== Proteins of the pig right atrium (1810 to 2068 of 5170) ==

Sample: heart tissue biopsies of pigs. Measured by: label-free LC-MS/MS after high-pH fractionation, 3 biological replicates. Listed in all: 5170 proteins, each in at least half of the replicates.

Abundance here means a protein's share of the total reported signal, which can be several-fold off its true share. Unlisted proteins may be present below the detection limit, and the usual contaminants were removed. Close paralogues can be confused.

1810. NUCKS1 (nuclear casein kinase and cyclin-dependent kinase substrate 1) — 41 ppm
1811. LOC780416 (ubiquitin-conjugating enzyme E2K) — 41 ppm
1812. STAT5A (Sus scrofa signal transducer and activator of transcription 5A (STAT5A), mRNA.) — 41 ppm
1813. ACAD8 — 41 ppm
1814. ENSSSCG00000027073 (Sus scrofa paraoxonase 2 (PON2), mRNA.) — 41 ppm
1815. MAP3K20 (Uncharacterized protein) — 41 ppm
1816. CAMKK2 (calcium/calmodulin-dependent protein kinase kinase 2, beta) — 40 ppm
1817. STAT5B (Sus scrofa signal transducer and activator of transcription 5B (STAT5B), mRNA.) — 40 ppm
1818. SPATS2L (spermatogenesis associated, serine-rich 2-like) — 40 ppm
1819. DKC1 (dyskeratosis congenita 1, dyskerin) — 40 ppm
1820. ACTR1B (ARP1 actin-related protein 1 homolog B, centractin beta (yeast)) — 40 ppm
1821. ITGB2 (Sus scrofa integrin, beta 2 (complement component 3 receptor 3 and 4 subunit) (ITGB2), mRNA.) — 40 ppm
1822. ENSSSCG00000013665 (Uncharacterized protein) — 40 ppm
1823. ENSSSCG00000005048 (Uncharacterized protein) — 40 ppm
1824. METAP2 (Methionine aminopeptidase) — 40 ppm
1825. AKR1CL1 (Aldo-keto reductase) — 40 ppm
1826. MAP1LC3A (Sus scrofa microtubule-associated protein 1 light chain 3 alpha (MAP1LC3A), mRNA.) — 40 ppm
1827. CD14 (Sus scrofa CD14 molecule (CD14), mRNA.) — 40 ppm
1828. ENSSSCG00000006079 (heat-responsive protein 12) — 40 ppm
1829. RCSD1 (RCSD domain containing 1) — 40 ppm
1830. ENSSSCG00000016048 (chromosome 2 open reading frame 88) — 40 ppm
1831. AIMP2 (aminoacyl tRNA synthetase complex-interacting multifunctional protein 2) — 40 ppm
1832. ENSSSCG00000016330 (Uncharacterized protein) — 40 ppm
1833. GART (phosphoribosylglycinamide formyltransferase, phosphoribosylglycinamide synthetase, phosphoribosylaminoimidazole synthetase) — 40 ppm
1834. MAPK3 (mitogen-activated protein kinase 3) — 40 ppm
1835. COPB1 (Sus scrofa coatomer protein complex, subunit beta 1 (COPB1), mRNA.) — 40 ppm
1836. ENSSSCG00000027883 — 40 ppm
1837. ENSSSCG00000029988 (P450 (cytochrome) oxidoreductase) — 40 ppm
1838. NSUN2 (NOP2/Sun RNA methyltransferase family, member 2) — 40 ppm
1839. ENSSSCG00000007369 (junctophilin 2) — 40 ppm
1840. SF3A3 (splicing factor 3a, subunit 3, 60kDa) — 40 ppm
1841. SCRN3 — 39 ppm
1842. MFAP5 (microfibrillar associated protein 5) — 39 ppm
1843. ATP6V0A1 (Uncharacterized protein) — 39 ppm
1844. BPNT1 (3(2), 5-bisphosphate nucleotidase 1) — 39 ppm
1845. SH3GLB2 (SH3-domain GRB2-like endophilin B2) — 39 ppm
1846. UCHL1 (Ubiquitin carboxyl-terminal hydrolase isozyme L1) — 39 ppm
1847. ENSSSCG00000006536 (pre-B-cell leukemia homeobox interacting protein 1) — 39 ppm
1848. TARS — 39 ppm
1849. AMIGO3 (GDP-mannose pyrophosphorylase B) — 39 ppm
1850. ENSSSCG00000026446 (family with sequence similarity 136, member A) — 39 ppm
1851. ILVBL (ilvB (bacterial acetolactate synthase)-like) — 39 ppm
1852. UBE2O (ubiquitin-conjugating enzyme E2O) — 39 ppm
1853. VPS13C (Uncharacterized protein) — 39 ppm
1854. ENSSSCG00000001799 (Uncharacterized protein) — 39 ppm
1855. ENSSSCG00000029317 (Uncharacterized protein) — 39 ppm
1856. TAX1BP3 — 39 ppm
1857. APOF (Sus scrofa ovarian and testicular apolipoprotein N (ApoN), mRNA.) — 39 ppm
1858. SAE1 (SUMO1 activating enzyme subunit 1) — 39 ppm
1859. RBM4 (RNA binding motif protein 4) — 39 ppm
1860. LSM2 (Sus scrofa LSM2 homolog, U6 small nuclear RNA associated (S. cerevisiae) (LSM2), mRNA.) — 39 ppm
1861. SLC30A9 (Sus scrofa solute carrier family 30 (zinc transporter), member 9 (SLC30A9), mRNA.) — 39 ppm
1862. CMBL (carboxymethylenebutenolidase homolog (Pseudomonas)) — 39 ppm
1863. LRRFIP2 (leucine rich repeat (in FLII) interacting protein 2) — 39 ppm
1864. UBR4 (Uncharacterized protein) — 38 ppm
1865. ENSSSCG00000023197 — 38 ppm
1866. IGFBP7 (insulin-like growth factor binding protein 7) — 38 ppm
1867. PFN2 (profilin 2) — 38 ppm
1868. RPS27L (ribosomal protein S27-like) — 38 ppm
1869. ENSSSCG00000025429 (Uncharacterized protein) — 38 ppm
1870. TUBA3 (Tubulin alpha-1B chain) — 38 ppm
1871. EPS15L1 (epidermal growth factor receptor pathway substrate 15-like 1) — 38 ppm
1872. ENSSSCG00000010796 (ubiquitin family domain containing 1) — 38 ppm
1873. AGT (angiotensinogen (serpin peptidase inhibitor, clade A, member 8)) — 38 ppm
1874. TAMM41 (TAM41, mitochondrial translocator assembly and maintenance protein, homolog (S. cerevisiae)) — 38 ppm
1875. ENSSSCG00000028476 (Peptidyl-prolyl cis-trans isomerase) — 38 ppm
1876. LMOD2 (leiomodin 2 (cardiac)) — 38 ppm
1877. SCARB2 (Sus scrofa scavenger receptor class B, member 2 (SCARB2), mRNA.) — 38 ppm
1878. LDHD (lactate dehydrogenase D) — 38 ppm
1879. ENSSSCG00000027492 (NFU1 iron-sulfur cluster scaffold) — 38 ppm
1880. AP1B1 (adaptor-related protein complex 1, beta 1 subunit) — 38 ppm
1881. CCDC51 (coiled-coil domain containing 51) — 38 ppm
1882. TUBG1 (tubulin, gamma 2) — 38 ppm
1883. EPB41 (erythrocyte membrane protein band 4.1) — 38 ppm
1884. C8B (complement component 8, beta polypeptide) — 38 ppm
1885. ATXN2 (Uncharacterized protein) — 37 ppm
1886. MEMO1 (mediator of cell motility 1) — 37 ppm
1887. TMED7 (transmembrane emp24 protein transport domain containing 7) — 37 ppm
1888. MYLK (myosin light chain kinase) — 37 ppm
1889. GBA (Sus scrofa glucosidase, beta, acid (GBA), mRNA.) — 37 ppm
1890. BLVRA (biliverdin reductase A) — 37 ppm
1891. FKBP8 (FK506 binding protein 8, 38kDa) — 37 ppm
1892. SCP2 (podocan) — 37 ppm
1893. CSNK2B (Sus scrofa casein kinase 2, beta polypeptide (CSNK2B), mRNA.) — 37 ppm
1894. WDR37 (Sus scrofa WD repeat domain 37 (WDR37), mRNA.) — 37 ppm
1895. FN3KRP (fructosamine 3 kinase related protein) — 37 ppm
1896. ATP6V1E1 (Uncharacterized protein) — 37 ppm
1897. ENSSSCG00000030106 (Uncharacterized protein) — 37 ppm
1898. ENSSSCG00000026787 (LSM1, U6 small nuclear RNA associated) — 37 ppm
1899. MRE11 (MRE11 meiotic recombination 11 homolog A (S. cerevisiae)) — 37 ppm
1900. ACYP1 (Sus scrofa acylphosphatase 1, erythrocyte (common) type (ACYP1), transcript variant 1, mRNA.) — 37 ppm
1901. BAG6 (Sus scrofa BCL2-associated athanogene 6 (BAG6), mRNA.) — 37 ppm
1902. RAI14 (retinoic acid induced 14) — 37 ppm
1903. TUBB3 (tubulin, beta 3 class III) — 37 ppm
1904. PSIP1 (PC4 and SFRS1 interacting protein 1) — 37 ppm
1905. SERF2 (Sus scrofa small EDRK-rich factor 2 (SERF2), mRNA.) — 37 ppm
1906. IST1 (Uncharacterized protein) — 37 ppm
1907. ISCA2 (iron-sulfur cluster assembly 2) — 37 ppm
1908. ENSSSCG00000016711 (chromobox homolog 3) — 37 ppm
1909. PPM1B (Uncharacterized protein) — 36 ppm
1910. VPS45 (vacuolar protein sorting 45 homolog (S. cerevisiae)) — 36 ppm
1911. ENSSSCG00000029795 (Uncharacterized protein) — 36 ppm
1912. AGK (acylglycerol kinase) — 36 ppm
1913. ITGAV (Sus scrofa integrin, alpha V (vitronectin receptor, alpha polypeptide, antigen CD51) (ITGAV), mRNA.) — 36 ppm
1914. QSOX1 (quiescin Q6 sulfhydryl oxidase 1) — 36 ppm
1915. IFIT5 (interferon-induced protein with tetratricopeptide repeats 5) — 36 ppm
1916. EDC4 (Uncharacterized protein) — 36 ppm
1917. CAPZA1 (capping protein (actin filament) muscle Z-line, alpha 1) — 36 ppm
1918. ENSSSCG00000013720 (Lysosomal alpha-mannosidase) — 36 ppm
1919. FAM98A (family with sequence similarity 98, member A) — 36 ppm
1920. UBA6 (ubiquitin-like modifier activating enzyme 6) — 36 ppm
1921. OXSM (3-oxoacyl-ACP synthase, mitochondrial) — 36 ppm
1922. FOLH1B (folate hydrolase (prostate-specific membrane antigen) 1) — 36 ppm
1923. ENSSSCG00000028634 (Uncharacterized protein) — 36 ppm
1924. MRPL38 (mitochondrial ribosomal protein L38) — 36 ppm
1925. COQ10A (Uncharacterized protein) — 36 ppm
1926. KANK3 (KN motif and ankyrin repeat domains 3) — 36 ppm
1927. MRRF (mitochondrial ribosome recycling factor) — 36 ppm
1928. HEXB (Sus scrofa hexosaminidase B (beta polypeptide) (HEXB), mRNA.) — 36 ppm
1929. ADCY6 (Uncharacterized protein) — 36 ppm
1930. SLC25A1 (solute carrier family 25 (mitochondrial carrier) — 35 ppm
1931. MRPS34 (mitochondrial ribosomal protein S34) — 35 ppm
1932. BCKDHB (Sus scrofa branched chain keto acid dehydrogenase E1, beta polypeptide (BCKDHB), nuclear gene encoding mitochondrial protein, mRNA.) — 35 ppm
1933. MRPL11 (mitochondrial ribosomal protein L11) — 35 ppm
1934. SSR4 (signal sequence receptor, delta) — 35 ppm
1935. COPG2 (Coatomer subunit gamma) — 35 ppm
1936. EPS15 (epidermal growth factor receptor pathway substrate 15) — 35 ppm
1937. KPNA3 (importin subunit alpha-3) — 35 ppm
1938. C10orf32 (Sus scrofa chromosome 10 open reading frame 32 ortholog (C14H10orf32), mRNA.) — 35 ppm
1939. PTGS1 (prostaglandin-endoperoxide synthase 1 (prostaglandin G/H synthase and cyclooxygenase)) — 35 ppm
1940. RPL37 (ribosomal protein L37) — 35 ppm
1941. AGPAT5 (Sus scrofa 1-acylglycerol-3-phosphate O-acyltransferase 5 (lysophosphatidic acid acyltransferase, epsilon) (AGPAT5), mRNA.) — 35 ppm
1942. CNNM3 (cyclin and CBS domain divalent metal cation transport mediator 3) — 35 ppm
1943. ENSSSCG00000023277 (NADH dehydrogenase (ubiquinone) 1 alpha subcomplex, 1, 7.5kDa) — 35 ppm
1944. SPG20 (Uncharacterized protein) — 35 ppm
1945. NMT1 (N-myristoyltransferase 1) — 35 ppm
1946. RBP1 (retinol binding protein 1, cellular) — 35 ppm
1947. ARMC1 (armadillo repeat containing 1) — 35 ppm
1948. RPS29 — 35 ppm
1949. CAV2 (Caveolin-2) — 35 ppm
1950. NUDT2 (Bis(5'-nucleosyl)-tetraphosphatase [asymmetrical]) — 35 ppm
1951. METAP1 (methionyl aminopeptidase 1) — 35 ppm
1952. ENSSSCG00000022912 (5-nucleotidase, cytosolic IIIA) — 35 ppm
1953. CDC42BPB (CDC42 binding protein kinase beta (DMPK-like)) — 35 ppm
1954. DMTN (dematin actin binding protein) — 35 ppm
1955. CRKL (v-crk avian sarcoma virus CT10 oncogene homolog-like) — 35 ppm
1956. PLCD1 (phospholipase C, delta 1) — 35 ppm
1957. DHRS7C (dehydrogenase/reductase (SDR family) member 7C) — 35 ppm
1958. ENSSSCG00000009036 (LSM6 homolog, U6 small nuclear RNA associated (S. cerevisiae)) — 35 ppm
1959. RTN3 (reticulon 3) — 35 ppm
1960. ENSSSCG00000007749 (Uncharacterized protein) — 35 ppm
1961. SPRYD4 (Uncharacterized protein) — 35 ppm
1962. ACIN1 (apoptotic chromatin condensation inducer 1) — 35 ppm
1963. Ssc.49472 (Uncharacterized protein) — 34 ppm
1964. ENSSSCG00000014265 (LYR motif containing 7) — 34 ppm
1965. TN-X (Sus scrofa tenascin-X (TN-X), mRNA.) — 34 ppm
1966. RBM8A (RNA binding motif protein 8A) — 34 ppm
1967. MAP2K1 (mitogen-activated protein kinase kinase 1) — 34 ppm
1968. HEXA — 34 ppm
1969. DDX46 (DEAD (Asp-Glu-Ala-Asp) box polypeptide 46) — 34 ppm
1970. MRPL39 — 34 ppm
1971. INPP1 (inositol polyphosphate-1-phosphatase) — 34 ppm
1972. ADD2 (adducin 2 (beta)) — 34 ppm
1973. STRIP2 (striatin interacting protein 2) — 34 ppm
1974. UBXN1 (UBX domain protein 1) — 34 ppm
1975. PA2G4 (proliferation-associated 2G4, 38kDa) — 34 ppm
1976. STX12 (syntaxin 12) — 34 ppm
1977. GRSF1 (G-rich RNA sequence binding factor 1) — 34 ppm
1978. LARP1 (Uncharacterized protein) — 34 ppm
1979. STX7 (syntaxin 7) — 34 ppm
1980. EXOC2 (exocyst complex component 2) — 34 ppm
1981. TCERG1 (transcription elongation regulator 1) — 34 ppm
1982. SNRNP200 (Uncharacterized protein) — 34 ppm
1983. EEF1E1 (Sus scrofa eukaryotic translation elongation factor 1 epsilon 1 (EEF1E1), mRNA.) — 34 ppm
1984. ENSSSCG00000011290 (HIG1 hypoxia inducible domain family, member 1A) — 34 ppm
1985. NDUFAF6 (NADH dehydrogenase (ubiquinone) complex I, assembly factor 6) — 34 ppm
1986. ACACB (acetyl-CoA carboxylase beta) — 34 ppm
1987. ENSSSCG00000001066 (RNA binding motif protein 24) — 34 ppm
1988. HEBP2 (heme binding protein 2) — 34 ppm
1989. FBL (fibrillarin) — 34 ppm
1990. SYNJ2BP (synaptojanin 2 binding protein) — 34 ppm
1991. ATG3 (autophagy related 3) — 34 ppm
1992. APPL2 (Sus scrofa amyloid beta (A4) precursor-like protein 2 (APLP2), mRNA.) — 34 ppm
1993. PTGFRN — 34 ppm
1994. SAFB (scaffold attachment factor B) — 34 ppm
1995. CISD3 (CDGSH iron sulfur domain 3) — 33 ppm
1996. MGST3 (Sus scrofa microsomal glutathione S-transferase 3 (MGST3), mRNA.) — 33 ppm
1997. PPME1 (protein phosphatase methylesterase 1) — 33 ppm
1998. CDNF (cerebral dopamine neurotrophic factor) — 33 ppm
1999. CD44 (CD44 molecule (Indian blood group)) — 33 ppm
2000. CLIC2 (chloride intracellular channel 2) — 33 ppm
2001. YTHDF2 (YTH domain family, member 2) — 33 ppm
2002. METAP1D (methionyl aminopeptidase type 1D (mitochondrial)) — 33 ppm
2003. PC (pyruvate carboxylase) — 33 ppm
2004. ENSSSCG00000000243 (Platelet factor 4) — 33 ppm
2005. ATP6V1F (ATPase, H+ transporting, lysosomal 14kDa, V1 subunit F) — 33 ppm
2006. CYB5B (cytochrome b5 type B (outer mitochondrial membrane)) — 33 ppm
2007. LOC733663 (myozenin 2) — 33 ppm
2008. MTHFR (Methylenetetrahydrofolate reductase) — 33 ppm
2009. STXBP3 (syntaxin binding protein 3) — 33 ppm
2010. ALOX15 (arachidonate 15-lipoxygenase) — 33 ppm
2011. ENSSSCG00000023888 (glutathione peroxidase 7) — 33 ppm
2012. RUFY1 (RUN and FYVE domain containing 1) — 33 ppm
2013. ARMCX3 (armadillo repeat containing, X-linked 3) — 33 ppm
2014. YKT6 (YKT6 v-SNARE homolog (S. cerevisiae)) — 33 ppm
2015. NRBP1 (nuclear receptor binding protein 1) — 33 ppm
2016. U2AF1 (Splicing factor U2AF 35 kDa subunit) — 33 ppm
2017. COX7A2 (Sus scrofa COX7A2 protein (COX7A2), mRNA.) — 33 ppm
2018. MYO18B (myosin XVIIIB) — 33 ppm
2019. ARPP-19 (Sus scrofa cAMP-regulated phosphoprotein (ARPP-19), mRNA.) — 33 ppm
2020. LNPEP (Sus scrofa leucyl/cystinyl aminopeptidase (LNPEP), mRNA.) — 32 ppm
2021. HBZ (hemoglobin, zeta) — 32 ppm
2022. AMT (aminomethyltransferase) — 32 ppm
2023. ENSSSCG00000029912 (Uncharacterized protein) — 32 ppm
2024. S100A16 (Sus scrofa S100 calcium binding protein A16 (S100A16), transcript variant 1, mRNA.) — 32 ppm
2025. SNRPA1 (small nuclear ribonucleoprotein polypeptide A) — 32 ppm
2026. TNPO1 (transportin 1) — 32 ppm
2027. SLC27A1 (solute carrier family 27 (fatty acid transporter), member 1) — 32 ppm
2028. NOMO1 (Uncharacterized protein) — 32 ppm
2029. F13A1 (Uncharacterized protein) — 32 ppm
2030. AEBP1 (Uncharacterized protein) — 32 ppm
2031. SEC24C (SEC24 family member C) — 32 ppm
2032. ENSSSCG00000012806 (trimethyllysine hydroxylase, epsilon) — 32 ppm
2033. ENSSSCG00000026204 (chromosome 6 open reading frame 57) — 32 ppm
2034. CPPED1 (calcineurin-like phosphoesterase domain containing 1) — 32 ppm
2035. NEK9 (NIMA-related kinase 9) — 32 ppm
2036. MTOR (Uncharacterized protein) — 32 ppm
2037. POLR2B (polymerase (RNA) II (DNA directed) polypeptide B, 140kDa) — 32 ppm
2038. EIF2A (eukaryotic translation initiation factor 2A, 65kDa) — 32 ppm
2039. FGF1 (Fibroblast growth factor 1) — 32 ppm
2040. PNPT1 (Uncharacterized protein) — 32 ppm
2041. DDX58 (Sus scrofa DEAD (Asp-Glu-Ala-Asp) box polypeptide 58 (DDX58), mRNA.) — 32 ppm
2042. SEPHS1 — 32 ppm
2043. ATP2B1 — 32 ppm
2044. HNRNPH3 — 32 ppm
2045. HMBS (Sus scrofa hydroxymethylbilane synthase (HMBS), mRNA.) — 32 ppm
2046. ENSSSCG00000030110 (Uncharacterized protein) — 31 ppm
2047. DCTN4 (dynactin 4 (p62)) — 31 ppm
2048. SRP54 (signal recognition particle 54kDa) — 31 ppm
2049. PCK2 (Sus scrofa phosphoenolpyruvate carboxykinase 2 (mitochondrial) (PCK2), nuclear gene encoding mitochondrial protein, mRNA.) — 31 ppm
2050. MFAP2 (microfibrillar-associated protein 2) — 31 ppm
2051. LMCD1 (Sus scrofa LIM and cysteine-rich domains 1 (LMCD1), mRNA.) — 31 ppm
2052. ARPC1B (actin related protein 2/3 complex, subunit 1B, 41kDa) — 31 ppm
2053. SH3BGRL (SH3 domain binding glutamate-rich protein like) — 31 ppm
2054. STAU1 (staufen double-stranded RNA binding protein 1) — 31 ppm
2055. ENSSSCG00000008968 (Uncharacterized protein) — 31 ppm, seen in 2 of 3
2056. PCOLCE (procollagen C-endopeptidase enhancer) — 31 ppm
2057. CPSF6 (cleavage and polyadenylation specificity factor subunit 6) — 31 ppm
2058. CTAGE5 (Uncharacterized protein) — 31 ppm
2059. SUPV3L1 (suppressor of var1, 3-like 1 (S. cerevisiae)) — 31 ppm
2060. FAM129B (family with sequence similarity 129, member B) — 31 ppm
2061. ENSSSCG00000025544 (Uncharacterized protein) — 31 ppm
2062. CARHSP1 (calcium regulated heat stable protein 1, 24kDa) — 31 ppm
2063. ABCB7 (ATP-binding cassette, sub-family B (MDR/TAP), member 7) — 31 ppm
2064. RPRD1B (regulation of nuclear pre-mRNA domain containing 1B) — 31 ppm
2065. ENSSSCG00000022234 (translocase of outer mitochondrial membrane 6 homolog (yeast)) — 31 ppm
2066. USP28 (ubiquitin specific peptidase 28) — 31 ppm
2067. CCDC93 (coiled-coil domain containing 93) — 31 ppm
2068. PSTPIP2 (proline-serine-threonine phosphatase interacting protein 2) — 31 ppm